# PF3D7_1001600, Exported lipase 2, Plasmodium falciparum [Q8IK20]

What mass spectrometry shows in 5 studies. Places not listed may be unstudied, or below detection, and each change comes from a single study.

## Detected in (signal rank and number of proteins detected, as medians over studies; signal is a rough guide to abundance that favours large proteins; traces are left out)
* gametocytes  #1400 of 4300 (1 study)
* cultured cells (Plasmodium falciparum with Homo sapiens)  #1100 of 2500 (1 study)
* cultured cells  #1600 of 3800 (2 studies, 1500 to 1700)
* asexual blood stage (Plasmodium falciparum with Homo sapiens)  #2000 of 5900 (1 study)

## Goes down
* Plasmodium falciparum IGP2 gametocytes in cultured human red blood cells | DPL deletion vs wild type, day 6 | 1.5-fold (n=4)

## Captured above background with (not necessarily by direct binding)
* streptavidin pull-downs of click-labelled lysates from Plasmodium falciparum W2 blood-stage parasites | Sal alk probe pull-down vs DMSO vehicle | quantified only in Sal alk probe (n=3, technical repeats)